Ceramide species in mouse white adipose tissue

White adipose tissue from untreated mice was analysed by targeted LC-MS/MS for ceramides with a sphingosine backbone and fatty acyl chains from 14 to 24 carbons. White fat stores energy as triglyceride, and ceramides made there are linked to insulin resistance.

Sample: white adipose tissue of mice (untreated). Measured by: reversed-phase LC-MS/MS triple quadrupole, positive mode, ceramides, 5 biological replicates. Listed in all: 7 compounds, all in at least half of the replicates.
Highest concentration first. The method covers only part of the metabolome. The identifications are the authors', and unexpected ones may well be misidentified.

  Cer 18:1;O2/24:1
  Cer 18:1;O2/16:0
  Cer 18:1;O2/24:0
  Cer 18:1;O2/22:0
  Cer 18:1;O2/20:0
  Cer 18:1;O2/18:0
  Cer 18:1;O2/14:0

Cer 24:1 is the most abundant species, making up half of the measured ceramide, followed by Cer 16:0 and Cer 24:0, while chains of 18 to 22 carbons are minor and Cer 14:0 is barely detectable. Only seven species were targeted, so the list is not a full sphingolipid survey.